## Escherichia coli Chemotaxis protein CheA (cheA)

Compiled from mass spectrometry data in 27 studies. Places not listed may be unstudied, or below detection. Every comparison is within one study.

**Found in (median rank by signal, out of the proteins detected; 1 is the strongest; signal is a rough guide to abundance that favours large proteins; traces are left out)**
* cultured cells — #620 of 1700 (22 studies, middle half 360 to 960)
* biofilm — #1300 of 2100 (2 studies, 1200 to 1400)

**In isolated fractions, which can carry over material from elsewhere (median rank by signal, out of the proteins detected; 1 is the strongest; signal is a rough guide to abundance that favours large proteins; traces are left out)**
* cultured cells, inclusion bodies — #160 of 1100 (1 study)

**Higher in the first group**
* biofilms of Escherichia coli strain Ec775; TMN vs water control: 2-fold (n=4)
* Escherichia coli W3110 Δrha cells carrying a rhamnose-inducible expression vector, grown in LB; periplasmic hGH production (DsbA signal peptide) vs empty vector: 2.3-fold (n=3)
* Escherichia coli W3110 Δrha cells carrying a rhamnose-inducible expression vector, grown in LB; periplasmic hGH production (OmpA signal peptide) vs empty vector: 2.1-fold (n=3)
* Escherichia coli K-12 MG1655 cells grown in Gutnick minimal medium and nitrogen-starved for 24 h; hfq deletion vs wild type: 3.4-fold (n=3)
* Escherichia coli ATCC 25922 grown to early stationary phase in Mueller-Hinton broth; nitroxoline-resistant mutant M7 vs wild type: 4-fold (n=4)
* Escherichia coli ATCC 25922 cultures in LB medium; recA deletion vs wild type, both treated with ciprofloxacin: 2.1-fold (n=6)
* Escherichia coli clinical isolate FI14 cultures in LB medium; recA deletion vs wild type, both treated with ciprofloxacin: 2-fold (n=6)
* Escherichia coli BW25113 cells grown in M9 minimal medium; argR deletion vs wild type, both in glucose plus casamino acids: quantified only in argR CAA (n=3)
* Escherichia coli BW25113 cells grown in M9 minimal medium; glucose plus casamino acids vs glucose only, argR deletion: quantified only in argR CAA (n=3)

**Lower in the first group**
* Escherichia coli K-12 cells growing in LB; 90 min outgrowth vs stationary phase (0 min): 5.5-fold (n=2)
* Escherichia coli BW25113 cells grown in Mueller Hinton broth, stationary phase; tolC ybjP double deletion vs wild type, stationary phase: quantified only in WT stationary (n=3)
* Escherichia coli K-12 MG1655 cells in late stationary phase LB culture; tsp deletion vs wild type: 9.2-fold (n=3)

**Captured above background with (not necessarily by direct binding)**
* anti-GFP MS2-GFP pull-downs of MS2-site-tagged RNAs from E. coli minicells; cheA mRNA pull-down vs 6xbs no-mRNA control: 3.8-fold (n=3)